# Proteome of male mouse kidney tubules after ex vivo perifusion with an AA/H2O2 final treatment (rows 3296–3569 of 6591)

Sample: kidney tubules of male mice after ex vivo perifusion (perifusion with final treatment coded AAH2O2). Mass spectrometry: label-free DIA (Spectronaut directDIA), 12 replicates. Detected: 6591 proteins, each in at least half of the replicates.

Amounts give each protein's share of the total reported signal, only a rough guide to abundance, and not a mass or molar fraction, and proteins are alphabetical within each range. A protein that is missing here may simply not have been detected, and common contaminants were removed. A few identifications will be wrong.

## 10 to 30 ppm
Gene	Protein id	Protein name
Abcd1	P48410	ATP-binding cassette sub-family D member 1
Abhd4	Q8VD66	(Lyso)-N-acylphosphatidylethanolamine lipase
Abhd6	Q8R2Y0	Monoacylglycerol lipase ABHD6
Ado	Q6PDY2	2-aminoethanethiol dioxygenase
Aftph	Q80WT5	Aftiphilin
Agl	F8VPN4	Glycogen debranching enzyme
Agpat2	Q8K3K7	1-acyl-sn-glycerol-3-phosphate acyltransferase beta
Ahsa2	Q8N9S3	Activator of 90 kDa heat shock protein ATPase homolog 2
Akap8	Q9DBR0	A-kinase anchor protein 8
Anxa13	Q99JG3	Annexin A13
Ap1m2	Q9WVP1	AP-1 complex subunit mu-2
Ap3s2	Q8BSZ2	AP-3 complex subunit sigma-2
Aph1a	Q8BVF7	Gamma-secretase subunit APH-1A
Apip	Q9WVQ5	Methylthioribulose-1-phosphate dehydratase
Arfgap3	Q9D8S3	ADP-ribosylation factor GTPase-activating protein 3
Arfip1	G5E8V9	Arfaptin-1
Arhgef18	Q6P9R4	Rho guanine nucleotide exchange factor 18
Atg16l1	Q8C0J2	Autophagy-related protein 16-1
Atg5	Q99J83	Autophagy protein 5
Atp11c	Q9QZW0	Phospholipid-transporting ATPase 11C
Atp7a	Q64430	Copper-transporting ATPase 1
Bag2	Q91YN9	BAG family molecular chaperone regulator 2
Bcap29	Q61334	B-cell receptor-associated protein 29
Bco2	Q99NF1	Carotenoid-cleaving dioxygenase, mitochondrial
Birc6	O88738	Dual E2 ubiquitin-conjugating enzyme/E3 ubiquitin-protein ligase BIRC6
Bles03	Q8VD62	UPF0696 protein C11orf68 homolog
Bnip3	O55003	BCL2/adenovirus E1B 19 kDa protein-interacting protein 3
Brox	Q8K2Q7	BRO1 domain-containing protein BROX
C1galt1c1	Q9JMG2	C1GALT1-specific chaperone 1
Cadm1	Q8R5M8	Cell adhesion molecule 1
Carmil1	Q6EDY6	F-actin-uncapping protein LRRC16A
Casp3	P70677	Caspase-3
Casp8	O89110	Caspase-8
Cbll1	Q9JIY2	E3 ubiquitin-protein ligase Hakai
Cdc73	Q8JZM7	Parafibromin
Cdk5	P49615	Cyclin-dependent kinase 5
Ces2e	Q8BK48	Pyrethroid hydrolase Ces2e
Cetn2	Q9R1K9	Centrin-2
Cgn	P59242	Cingulin
Cherp	Q8CGZ0	Calcium homeostasis endoplasmic reticulum protein
Chid1	Q922Q9	Chitinase domain-containing protein 1
Chordc1	Q9D1P4	Cysteine and histidine-rich domain-containing protein 1
Cirbp	P60824	Cold-inducible RNA-binding protein
Ckap5	A2AGT5	Cytoskeleton-associated protein 5
Ckb	Q04447	Creatine kinase B-type
Clcn3	P51791	H(+)/Cl(-) exchange transporter 3
Cmpk2	Q3U5Q7	UMP-CMP kinase 2, mitochondrial
Cndp1	Q8BUG2	Beta-Ala-His dipeptidase
COA4	Q8BT51	Cytochrome c oxidase assembly factor 4 homolog, mitochondrial
Cog4	Q8R1U1	Conserved oligomeric Golgi complex subunit 4
Commd4	Q9CQ02	COMM domain-containing protein 4
Cpd	O89001	Carboxypeptidase D
Cpm	Q80V42	Carboxypeptidase M
Creb1	Q01147	Cyclic AMP-responsive element-binding protein 1
Crkl	P47941	Crk-like protein
Cryab	P23927	Alpha-crystallin B chain
Csnk1d	Q9DC28	Casein kinase I isoform delta
Ctps2	P70303	CTP synthase 2
Ctr9	Q62018	RNA polymerase-associated protein CTR9 homolog
Cyp2s1	Q9DBX6	Cytochrome P450 2S1
Ddah2	Q99LD8	Putative hydrolase DDAH2
Ddx23	D3Z0M9	RNA helicase
Ddx42	Q810A7	ATP-dependent RNA helicase DDX42
Degs1	O09005	Sphingolipid delta(4)-desaturase DES1
Diaph1	O08808	Protein diaphanous homolog 1
Dnajb4	Q9D832	DnaJ homolog subfamily B member 4
Dnase2	P56542	Deoxyribonuclease-2-alpha
Dock1	Q8BUR4	Dedicator of cytokinesis protein 1
Dpt	Q9QZZ6	Dermatopontin
Dpy19l4	A2AJQ3	Probable C-mannosyltransferase DPY19L4
Dram2	Q9CR48	DNA damage-regulated autophagy modulator protein 2
Dsp	E9Q557	Desmoplakin
Dysf	Q9ESD7	Dysferlin
Edem3	Q2HXL6	ER degradation-enhancing alpha-mannosidase-like protein 3
Emd	O08579	Emerin
Erlec1	Q8VEH8	Endoplasmic reticulum lectin 1
Espn	Q9ET47	Espin
Esyt1	Q3U7R1	Extended synaptotagmin-1
Evi5	P97366	Ecotropic viral integration site 5 protein
Exoc6	Q8R313	Exocyst complex component 6
Exoc6b	A6H5Z3	Exocyst complex component 6B
Exoc8	Q6PGF7	Exocyst complex component 8
Exosc8	Q9D753	Exosome complex component RRP43
Fam20c	Q5MJS3	Extracellular serine/threonine protein kinase FAM20C
Farp2	Q91VS8	FERM, ARHGEF and pleckstrin domain-containing protein 2
Fbxo22	Q78JE5	F-box only protein 22
Fdps	Q920E5	Farnesyl pyrophosphate synthase
Fen1	P39749	Flap endonuclease 1
Fermt1	P59113	Fermitin family homolog 1
Fkbp9	Q9Z247	Peptidyl-prolyl cis-trans isomerase FKBP9
Flvcr2	Q91X85	Choline/ethanolamine transporter FLVCR2
Fmc1	Q9CR13	Protein FMC1 homolog
Fmr1	P35922	Fragile X messenger ribonucleoprotein 1
Fn1	P11276	Fibronectin
Fnta	Q61239	Protein farnesyltransferase/geranylgeranyltransferase type-1 subunit alpha
Gabpa	Q00422	GA-binding protein alpha chain
Gde1	Q9JL56	Glycerophosphodiester phosphodiesterase 1
Gfus	P23591	GDP-L-fucose synthase
Gid8	Q9D7M1	Glucose-induced degradation protein 8 homolog
Glyr1	Q922P9	Cytokine-like nuclear factor N-PAC
Gpr107	Q8BUV8	Protein GPR107
Gtpbp1	O08582	GTP-binding protein 1
Gtpbp8	Q9CY28	GTP-binding protein 8
H2-K1	P01901	H-2 class I histocompatibility antigen, K-B alpha chain
H2-Q8	P14430	H-2 class I histocompatibility antigen, Q8 alpha chain
Habp4	Q9JKS5	Intracellular hyaluronan-binding protein 4
Hax1	O35387	HCLS1-associated protein X-1
Heatr5b	Q8C547	HEAT repeat-containing protein 5B
Hectd1	Q69ZR2	E3 ubiquitin-protein ligase HECTD1
Hectd3	Q3U487	E3 ubiquitin-protein ligase HECTD3
Herpud1	Q9JJK5	Homocysteine-responsive endoplasmic reticulum-resident ubiquitin-like domain member 1 protein
Hsd3b2	P26149	3 beta-hydroxysteroid dehydrogenase/Delta 5-->4-isomerase type 2
Iap	P03975	IgE-binding protein
Idnk	Q8R0J8	Probable gluconokinase
Igf1r	Q60751	Insulin-like growth factor 1 receptor
Igsf5	Q7TSN7	Immunoglobulin superfamily member 5
Ik	Q9Z1M8	Protein Red
Ipo9	Q91YE6	Importin-9
Irgq	Q8VIM9	Immunity-related GTPase family Q protein
Jam3	Q9D8B7	Junctional adhesion molecule C
Kap	P61110	Kidney androgen-regulated protein
Kcnk5	Q9JK62	Potassium channel TASK2
Khdrbs3	Q9R226	KH domain-containing, RNA-binding, signal transduction-associated protein 3
Ktn1	Q61595	Kinectin
Lage3	Q9CR70	EKC/KEOPS complex subunit Lage3
Lcp1	Q61233	Plastin-2
Lgals3bp	Q07797	Galectin-3-binding protein
Lgmn	O89017	Legumain
Lmtk2	Q3TYD6	Serine/threonine-protein kinase LMTK2
Lrrfip2	Q91WK0	Leucine-rich repeat flightless-interacting protein 2
Luc7l3	Q5SUF2	Luc7-like protein 3
Man2a1	P27046	Alpha-mannosidase 2
Mboat7	Q8CHK3	Membrane-bound acylglycerophosphatidylinositol O-acyltransferase MBOAT7
Mfsd9	Q8C0T7	Major facilitator superfamily domain-containing protein 9
Micu1	Q8VCX5	Calcium uptake protein 1, mitochondrial
Mios	Q8VE19	GATOR2 complex protein MIOS
Mob1a	Q921Y0	MOB kinase activator 1A
Mob4	Q6PEB6	MOB-like protein phocein
Mpp7	Q8BVD5	MAGUK p55 subfamily member 7
Mtatp8	P03930	ATP synthase F(0) complex subunit 8
Mtco1	P00397	Cytochrome c oxidase subunit 1
Mterf2	Q8BKY8	Transcription termination factor 2, mitochondrial
Mthfd1l	Q3V3R1	Monofunctional C1-tetrahydrofolate synthase, mitochondrial
Mtmr9	Q9Z2D0	Myotubularin-related protein 9
Mtx3	D3YTP3	Metaxin
Mvd	Q99JF5	Diphosphomevalonate decarboxylase
Myo1e	E9Q634	Unconventional myosin-Ie
Myo1f	P70248	Unconventional myosin-If
Naa16	Q9DBB4	N-alpha-acetyltransferase 16, NatA auxiliary subunit
Naa25	Q8BWZ3	N-alpha-acetyltransferase 25, NatB auxiliary subunit
Naa35	Q6PHQ8	N-alpha-acetyltransferase 35, NatC auxiliary subunit
Naaa	Q9D7V9	N-acylethanolamine-hydrolyzing acid amidase
Nck1	Q99M51	SH2/SH3 adapter protein Nck1
Nedd4l	Q8CFI0	E3 ubiquitin-protein ligase NEDD4-like
Nop16	Q9CPT5	Nucleolar protein 16
Nt5dc1	Q8C5P5	5'-nucleotidase domain-containing protein 1
Nudt6	Q8CH40	Nucleoside diphosphate-linked moiety X motif 6
Nudt9	Q8BVU5	ADP-ribose pyrophosphatase, mitochondrial
Nup62	Q63850	Nuclear pore glycoprotein p62
Oga	Q9EQQ9	Protein O-GlcNAcase
Ogt	Q8CGY8	UDP-N-acetylglucosamine--peptide N-acetylglucosaminyltransferase 110 kDa subunit
P33monox	Q9DBN4	Putative monooxygenase p33MONOX
Paip1	Q8VE62	Polyadenylate-binding protein-interacting protein 1
Palm	Q9Z0P4	Paralemmin-1
Pank1	Q8K4K6	Pantothenate kinase 1
Pard3	Q99NH2	Partitioning defective 3 homolog
Parp3	Q3ULW8	Protein mono-ADP-ribosyltransferase PARP3
Pars2	Q8CFI5	Probable proline--tRNA ligase, mitochondrial
Pcm1	Q9R0L6	Pericentriolar material 1 protein
Pdf	S4R2K0	Peptide deformylase, mitochondrial
Pdlim2	Q8R1G6	PDZ and LIM domain protein 2
Pdlim7	Q3TJD7	PDZ and LIM domain protein 7
Pdpr	Q7TSQ8	Pyruvate dehydrogenase phosphatase regulatory subunit, mitochondrial
Pecam1	Q08481	Platelet endothelial cell adhesion molecule
Pex11b	Q9Z210	Peroxisomal membrane protein 11B
Pgap1	Q3UUQ7	GPI inositol-deacylase
Pgpep1	Q9ESW8	Pyroglutamyl-peptidase 1
Pin1	Q9QUR7	Peptidyl-prolyl cis-trans isomerase NIMA-interacting 1
Pitpna	P53810	Phosphatidylinositol transfer protein alpha isoform
Pitpnc1	Q8K4R4	Cytoplasmic phosphatidylinositol transfer protein 1
Pkp2	Q9CQ73	Plakophilin-2
Pla2g6	P97819	85/88 kDa calcium-independent phospholipase A2
Plcb1	Q9Z1B3	1-phosphatidylinositol 4,5-bisphosphate phosphodiesterase beta-1
Pllp	Q9DCU2	Plasmolipin
Plpp1	Q61469	Phospholipid phosphatase 1
Poldip3	Q8BG81	Polymerase delta-interacting protein 3
Polr2a	P08775	DNA-directed RNA polymerase II subunit RPB1
Ppic	P30412	Peptidyl-prolyl cis-trans isomerase C
Ppip5k2	Q6ZQB6	Inositol hexakisphosphate and diphosphoinositol-pentakisphosphate kinase 2
Ppp1r1a	Q9ERT9	Protein phosphatase 1 regulatory subunit 1A
Ppp1r2	Q9DCL8	Protein phosphatase inhibitor 2
Ppp6r1	Q7TSI3	Serine/threonine-protein phosphatase 6 regulatory subunit 1
Pqbp1	Q91VJ5	Polyglutamine-binding protein 1
Praf2	Q9JIG8	PRA1 family protein 2
Prkag2	Q91WG5	5'-AMP-activated protein kinase subunit gamma-2
Prkca	P20444	Protein kinase C alpha type
Prkra	Q9WTX2	Interferon-inducible double-stranded RNA-dependent protein kinase activator A
Prorp	Q8JZY4	Mitochondrial ribonuclease P catalytic subunit
Prpf31	Q8CCF0	U4/U6 small nuclear ribonucleoprotein Prp31
Prpf6	Q91YR7	Pre-mRNA-processing factor 6
Psip1	Q99JF8	PC4 and SFRS1-interacting protein
Psme4	Q5SSW2	Proteasome activator complex subunit 4
Pspc1	Q8R326	Paraspeckle component 1
Ptprf	A2A8L5	Receptor-type tyrosine-protein phosphatase F
Ptprm	P28828	Receptor-type tyrosine-protein phosphatase mu
Pygl	Q9ET01	Glycogen phosphorylase, liver form
Rab12	P35283	Ras-related protein Rab-12
Rab3gap1	Q80UJ7	Rab3 GTPase-activating protein catalytic subunit
Ralgapb	Q8BQZ4	Ral GTPase-activating protein subunit beta
Rbbp7	Q60973	Histone-binding protein RBBP7
Rbm17	Q8JZX4	Splicing factor 45
Rbm26	Q6NZN0	RNA-binding protein 26
Rnf14	Q9JI90	E3 ubiquitin-protein ligase RNF14
Rpa1	Q8VEE4	Replication protein A 70 kDa DNA-binding subunit
Rprd1b	Q9CSU0	Regulation of nuclear pre-mRNA domain-containing protein 1B
Rwdd1	Q9CQK7	RWD domain-containing protein 1
Sdf2	Q9DCT5	Stromal cell-derived factor 2
Sec24d	Q6NXL1	SEC24 homolog D, COPII coat complex component
Sel1l	Q9Z2G6	Protein sel-1 homolog 1
Serpinf2	Q61247	Alpha-2-antiplasmin
Sh3bgrl2	Q8BG73	SH3 domain-binding glutamic acid-rich-like protein 2
Shb	Q6PD21	SH2 domain-containing adapter protein B
Shtn1	Q8K2Q9	Shootin-1
Sik3	Q6P4S6	Serine/threonine-protein kinase SIK3
Sipa1l1	Q8C0T5	Signal-induced proliferation-associated 1-like protein 1
Slc1a5	P51912	Neutral amino acid transporter B(0)
Slc25a19	Q9DAM5	Mitochondrial thiamine pyrophosphate carrier
Slc25a34	A2ADF7	Solute carrier family 25 member 34
Slc26a6	Q8CIW6	Solute carrier family 26 member 6
Slc29a1	Q9JIM1	Equilibrative nucleoside transporter 1
Slc2a5	Q9WV38	Solute carrier family 2, facilitated glucose transporter member 5
Slc34a3	Q80SU6	Sodium-dependent phosphate transport protein 2C
Slmap	Q3URD3	Sarcolemmal membrane-associated protein
Snrnp40	Q6PE01	U5 small nuclear ribonucleoprotein 40 kDa protein
Stat1	P42225	Signal transducer and activator of transcription 1
Stat3	P42227	Signal transducer and activator of transcription 3
Stx12	Q9ER00	Syntaxin-12
Stx5	Q8K1E0	Syntaxin-5
Sumf2	Q8BPG6	Inactive C-alpha-formylglycine-generating enzyme 2
Tacc1	Q6Y685	Transforming acidic coiled-coil-containing protein 1
Tapbpl	Q8VD31	Tapasin-related protein
Tbc1d12	Q6A039	TBC1 domain family member 12
Tcea1	P10711	Transcription elongation factor A protein 1
Tdrp	Q8C5P7	Testis development-related protein
Tfb1m	Q8JZM0	Dimethyladenosine transferase 1, mitochondrial
Tfip11	Q9ERA6	Tuftelin-interacting protein 11
Thoc2l	E9Q5E2	THO complex subunit 2
Thoc6	Q5U4D9	THO complex subunit 6 homolog
Tmem143	Q8VD26	Transmembrane protein 143
Tmem229a	B9EJI9	Transmembrane protein 229A
Tnks1bp1	P58871	182 kDa tankyrase-1-binding protein
Tprn	A2AI08	Taperin
Trip12	G5E870	E3 ubiquitin-protein ligase TRIP12
Trnt1	Q8K1J6	CCA tRNA nucleotidyltransferase 1, mitochondrial
Tstd3	Q9D0B5	Thiosulfate sulfurtransferase/rhodanese-like domain-containing protein 3
Tyw1	Q8BJM7	S-adenosyl-L-methionine-dependent tRNA 4-demethylwyosine synthase TYW1
Ube2z	Q3UE37	Ubiquitin-conjugating enzyme E2 Z
Ugt2b37	Q8VCN3	UDP-glucuronosyltransferase
Usp19	Q3UJD6	Ubiquitin carboxyl-terminal hydrolase 19
Vamp3	P63024	Vesicle-associated membrane protein 3
Vamp7	P70280	Vesicle-associated membrane protein 7
Vps13a	Q5H8C4	Intermembrane lipid transfer protein VPS13A
Vps28	Q9D1C8	Vacuolar protein sorting-associated protein 28 homolog
Vps33b	P59016	Vacuolar protein sorting-associated protein 33B
Vps35l	Q8BWQ6	VPS35 endosomal protein-sorting factor-like
Vtn	P29788	Vitronectin
Washc2	Q6PGL7	WASH complex subunit 2
Wasl	Q91YD9	Actin nucleation-promoting factor WASL
Xrcc6	P23475	X-ray repair cross-complementing protein 6
Yipf6	Q8BR70	Protein YIPF6
Yy1	Q00899	Transcriptional repressor protein YY1
Zc3h14	Q8BJ05	Zinc finger CCCH domain-containing protein 14
Zc3h15	Q3TIV5	Zinc finger CCCH domain-containing protein 15
Zc3h18	Q0P678	Zinc finger CCCH domain-containing protein 18